Title: AMACR (alpha-methylacyl-CoA racemase), Sus scrofa

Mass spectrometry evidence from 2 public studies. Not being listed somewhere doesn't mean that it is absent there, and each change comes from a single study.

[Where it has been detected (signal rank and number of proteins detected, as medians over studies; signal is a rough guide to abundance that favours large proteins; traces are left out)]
* left ventricle [rank 1300 of 5000 (1 study)]
* right ventricle [rank 1400 of 5000 (1 study)]
* right atrium [rank 1500 of 5200 (1 study)]
* heart [rank 890 of 1400 (1 study)]
* left atrium [rank 1900 of 5200 (1 study)]